## Actinin alpha 3 (ACTN3), Sus scrofa

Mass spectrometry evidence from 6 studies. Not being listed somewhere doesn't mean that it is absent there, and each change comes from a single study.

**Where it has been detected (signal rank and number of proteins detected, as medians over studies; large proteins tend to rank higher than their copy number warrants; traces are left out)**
- skeletal muscle	rank 22 of 1900 (2 studies, 21 to 22)
- fermented sausage (Sus scrofa with Lactococcus lactis)	rank 36 of 1900 (1 study)
- skeletal muscle	rank 25 of 780 (1 study)
- vocal fold	rank 37 of 1600 (1 study)
- longissimus dorsi muscle	rank 1200 of 5100 (1 study)
- small intestine submucosa	rank 920 of 1300 (1 study)

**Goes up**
- 6 months vs 0 months old, large-body Lijiang pigs, in longissimus dorsi muscle of large-body Lijiang pigs: 280x (n=3)
- 6 months vs 0 months old, small-body Lijiang pigs, in longissimus dorsi muscle of small-body Lijiang pigs: 45x (n=3)

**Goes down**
- Duchenne muscular dystrophy model (DMD exon 52 deletion) vs wild type, in skeletal muscle (tibialis cranialis) of 3.5-month-old pigs: 2.5x (n=3)